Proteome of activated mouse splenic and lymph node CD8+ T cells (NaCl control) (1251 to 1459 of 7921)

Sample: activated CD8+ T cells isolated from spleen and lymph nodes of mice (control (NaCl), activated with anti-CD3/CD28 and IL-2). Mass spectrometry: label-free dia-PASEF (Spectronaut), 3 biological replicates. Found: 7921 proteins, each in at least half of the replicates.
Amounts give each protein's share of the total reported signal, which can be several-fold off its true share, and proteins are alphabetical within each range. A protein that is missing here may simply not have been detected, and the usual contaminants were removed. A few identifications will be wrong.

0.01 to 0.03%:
symbol,protein_name
Aatf,Protein AATF
Adgre5,Adhesion G protein-coupled receptor E5
Adk,Adenosine kinase
Aebp2,Zinc finger protein AEBP2
Aifm1,"Apoptosis-inducing factor 1, mitochondrial"
Ak3,"GTP:AMP phosphotransferase AK3, mitochondrial"
Alad,Delta-aminolevulinic acid dehydratase
Aldh18a1,Delta-1-pyrroline-5-carboxylate synthase
Ap2b1,AP-2 complex subunit beta
Arfgap2,ADP-ribosylation factor GTPase-activating protein 2
Arl1,ADP-ribosylation factor-like protein 1
Atp5pf,"ATP synthase peripheral stalk subunit F6, mitochondrial"
Atp6v1e1,V-type proton ATPase subunit E 1
B2m,Beta-2-microglobulin
B4galnt1,"Beta-1,4-N-acetyl-galactosaminyl transferase 1"
Bcat1,"Branched-chain-amino-acid aminotransferase, cytosolic"
Brk1,Protein BRICK1
Bud31,Protein BUD31 homolog
Casp8,Caspase-8
Ccdc25,Coiled-coil domain-containing protein 25
Ccdc50,Coiled-coil domain-containing protein 50
Cd47,Leukocyte surface antigen CD47
Cdc73,Parafibromin
Celf1,CUGBP Elav-like family member 1
Chlsn,Cholesin
Cops5,COP9 signalosome complex subunit 5
Cpne3,Copine-3
Cpsf1,Cleavage and polyadenylation specificity factor subunit 1
Crnkl1,Crooked neck-like protein 1
Csnk2a2,Casein kinase II subunit alpha'
Ctnna1,Catenin alpha-1
Cul4b,Cullin-4B
Cyp51a1,Lanosterol 14-alpha demethylase
Dbt,"Lipoamide acyltransferase component of branched-chain alpha-keto acid dehydrogenase complex, mitochondrial"
Dcaf1,DDB1- and CUL4-associated factor 1
Ddx20,Probable ATP-dependent RNA helicase DDX20
Ddx42,ATP-dependent RNA helicase DDX42
Dnm2,Dynamin GTPase
Dnpep,Aspartyl aminopeptidase
Dock2,Dedicator of cytokinesis protein 2
Dohh,Deoxyhypusine hydroxylase
Dync1h1,Cytoplasmic dynein 1 heavy chain 1
Dync1li1,Cytoplasmic dynein 1 light intermediate chain 1
Echs1,"Enoyl-CoA hydratase, mitochondrial"
Eed,Polycomb protein EED
Eif2b1,Translation initiation factor eIF2B subunit alpha
Eif2b2,Translation initiation factor eIF2B subunit beta
Eif2b3,"Eukaryotic translation initiation factor 2B, subunit 3"
Eif4e2,Eukaryotic translation initiation factor 4E type 2
Elac2,Zinc phosphodiesterase ELAC protein 2
Eloc,Elongin-C
Emb,Embigin
env,Envelope polyprotein
Exosc10,Exosome complex component 10
Exosc5,Exosome complex component RRP46
Fcf1,rRNA-processing protein FCF1 homolog
Fmnl1,Formin-like protein 1
Frg1,Protein FRG1
Fubp3,Far upstream element (FUSE)-binding protein 3
Get3,ATPase GET3
Gfpt1,Glutamine--fructose-6-phosphate aminotransferase [isomerizing] 1
Gimap4,GTPase IMAP family member 4
Gimap9,GTPase IMAP family member 9
Gm21992,Predicted gene 21992
Gnai3,Guanine nucleotide-binding protein G(i) subunit alpha-3
Gnas,Guanine nucleotide-binding protein G(s) subunit alpha isoforms short
Grb2,Growth factor receptor-bound protein 2
Gtpbp1,GTP-binding protein 1
Hccs,Holocytochrome c-type synthase
Hibadh,"3-hydroxyisobutyrate dehydrogenase, mitochondrial"
Hmox2,Heme oxygenase 2
Hnrnph2,Heterogeneous nuclear ribonucleoprotein H2
Hpcal1,Hippocalcin-like protein 1
Hsd17b10,3-hydroxyacyl-CoA dehydrogenase type-2
Hsd17b12,Very-long-chain 3-oxoacyl-CoA reductase
Hsd17b4,Peroxisomal multifunctional enzyme type 2
Hspa4l,Heat shock 70 kDa protein 4L
Icam1,Intercellular adhesion molecule 1
Idh3b,Isocitrate dehydrogenase
Ilk,Scaffold protein ILK
Ipo4,Importin-4
Isyna1,Inositol-3-phosphate synthase 1
Junb,Transcription factor JunB
Krr1,KRR1 small subunit processome component homolog
Larp7,La-related protein 7
Lat,Linker for activation of T-cells family member 1
Lsm3,U6 snRNA-associated Sm-like protein LSm3
Lsm6,U6 snRNA-associated Sm-like protein LSm6
Lypla1,Acyl-protein thioesterase 1
Mapk3,Mitogen-activated protein kinase 3
Mdn1,Midasin
Mdp1,Magnesium-dependent phosphatase 1
Mettl16,RNA N(6)-adenosine-methyltransferase METTL16
Mrpl1,Large ribosomal subunit protein uL1m
Mrpl39,Large ribosomal subunit protein mL39
Mrpl40,Large ribosomal subunit protein mL40
Mrpl49,Large ribosomal subunit protein mL49
Mrps23,Small ribosomal subunit protein mS23
Myo1g,Unconventional myosin-Ig
Naa10,N-alpha-acetyltransferase 10
Ndufa4,Cytochrome c oxidase subunit NDUFA4
Ndufa8,NADH dehydrogenase [ubiquinone] 1 alpha subcomplex subunit 8
Ndufs3,"NADH dehydrogenase [ubiquinone] iron-sulfur protein 3, mitochondrial"
Ndufv1,"NADH dehydrogenase [ubiquinone] flavoprotein 1, mitochondrial"
Nfu1,"NFU1 iron-sulfur cluster scaffold homolog, mitochondrial"
Nmd3,60S ribosomal export protein NMD3
Nob1,RNA-binding protein NOB1
Nol6,Nucleolar protein 6
Nol7,U3 small nucleolar RNA-associated protein NOL7
Nop14,Nucleolar protein 14
Nop16,Nucleolar protein 16
Nosip,Nitric oxide synthase-interacting protein
Npepps,Puromycin-sensitive aminopeptidase
Nub1,NEDD8 ultimate buster 1
Nudt9,"ADP-ribose pyrophosphatase, mitochondrial"
Nup153,Nuclear pore complex protein Nup153
Nup214,Nuclear pore complex protein Nup214
Nup35,Nucleoporin NUP35
Nup37,Nucleoporin Nup37
Nup88,Nuclear pore complex protein Nup88
Nvl,Nuclear valosin-containing protein-like
Parvg,Gamma-parvin
Pcyt2,Ethanolamine-phosphate cytidylyltransferase
Pdlim5,PDZ and LIM domain protein 5
Pds5a,Sister chromatid cohesion protein PDS5 homolog A
Pin4,Peptidyl-prolyl cis-trans isomerase NIMA-interacting 4
Pitpna,Phosphatidylinositol transfer protein alpha isoform
Pitrm1,"Presequence protease, mitochondrial"
Plec,Plectin
Plek,Pleckstrin
Pmm2,Phosphomannomutase 2
Pnn,Pinin
Poldip3,Polymerase delta-interacting protein 3
Polr1a,DNA-directed RNA polymerase I subunit RPA1
Polr1g,DNA-directed RNA polymerase I subunit RPA34
Ppie,Peptidyl-prolyl cis-trans isomerase E
Ppig,Peptidyl-prolyl cis-trans isomerase G
Ppp1r10,Serine/threonine-protein phosphatase 1 regulatory subunit 10
Ppp1r12a,Protein phosphatase 1 regulatory subunit 12A
Ppp1r14b,Protein phosphatase 1 regulatory subunit 14B
Ppp1r18,Phostensin
Ppp1r8,Nuclear inhibitor of protein phosphatase 1
Ppp4c,Serine/threonine-protein phosphatase 4 catalytic subunit
Prp4k,Serine/threonine-protein kinase PRP4 homolog
Prpf40a,Pre-mRNA-processing factor 40 homolog A
Prpf6,Pre-mRNA-processing factor 6
Prps2,Ribose-phosphate pyrophosphokinase 2
Prrc2a,Protein PRRC2A
Psmb5,Proteasome subunit beta type-5
Ptpn18,Tyrosine-protein phosphatase non-receptor type 18
Purb,Transcriptional regulator protein Pur-beta
Pus7,Pseudouridylate synthase 7 homolog
Pycr1,"Pyrroline-5-carboxylate reductase 1, mitochondrial"
Rab3gap2,Rab3 GTPase-activating protein non-catalytic subunit
Rab5c,Ras-related protein Rab-5C
Rab8a,Ras-related protein Rab-8A
Rad23a,UV excision repair protein RAD23 homolog A
Rbm22,Pre-mRNA-splicing factor RBM22
Rbm25,RNA-binding protein 25
Rbm26,RNA-binding protein 26
Rbm42,RNA-binding protein 42
Rbm5,RNA-binding protein 5
Rnaseh2c,Ribonuclease H2 subunit C
Rpia,Ribose-5-phosphate isomerase
Rpl29,Large ribosomal subunit protein eL29
Rps19bp1,Active regulator of SIRT1
Rps6kb2,Ribosomal protein S6 kinase beta-2
Rrp1,Ribosomal RNA processing protein 1 homolog A
Sap18,Histone deacetylase complex subunit SAP18
Sar1b,Small COPII coat GTPase SAR1B
Sart3,"Spliceosome associated factor 3, U4/U6 recycling protein"
Scfd1,Sec1 family domain-containing protein 1
Sdf2l1,Stromal cell-derived factor 2-like protein 1
Sec23ip,SEC23-interacting protein
Serpinb6b,NK13
Sh2d1a,SH2 domain-containing protein 1A
Sh3bgrl3,SH3 domain-binding glutamic acid-rich-like protein 3
Sik3,Serine/threonine-protein kinase SIK3
Slc16a1,Monocarboxylate transporter 1
Smarca2,SWI/SNF-related matrix-associated actin-dependent regulator of chromatin subfamily A member 2
Smc1a,Structural maintenance of chromosomes protein 1A
Smn1,Survival motor neuron protein
Snx3,Sorting nexin-3
Spcs3,Signal peptidase complex subunit 3
Srsf10,Serine/arginine-rich splicing factor 10
Stk10,Serine/threonine-protein kinase 10
Suz12,Polycomb protein Suz12
Tbl3,Transducin beta-like protein 3
Tcerg1,Transcription elongation regulator 1
Tes,Testin
Thoc3,THO complex subunit 3
Thoc6,THO complex subunit 6 homolog
Timm9,Mitochondrial import inner membrane translocase subunit Tim9
Tmed9,Transmembrane emp24 domain-containing protein 9
Tpd52l2,Tumor protein D54
Trmt6,tRNA (adenine(58)-N(1))-methyltransferase non-catalytic subunit TRM6
Tsr2,Pre-rRNA-processing protein TSR2 homolog
Ttc27,Tetratricopeptide repeat protein 27
Txndc12,Thioredoxin domain-containing protein 12
Ubfd1,Ubiquitin domain-containing protein UBFD1
Ubqln2,Ubiquilin-2
Ubqln4,Ubiquilin-4
Ubxn7,UBX domain-containing protein 7
Uggt1,UDP-glucose:glycoprotein glucosyltransferase 1
Usp9y,Ubiquitin carboxyl-terminal hydrolase 9Y
Vps26b,Vacuolar protein sorting-associated protein 26B
Vps4b,Vacuolar protein sorting-associated protein 4B
Wbp11,WW domain-binding protein 11
Wdr18,WD repeat-containing protein 18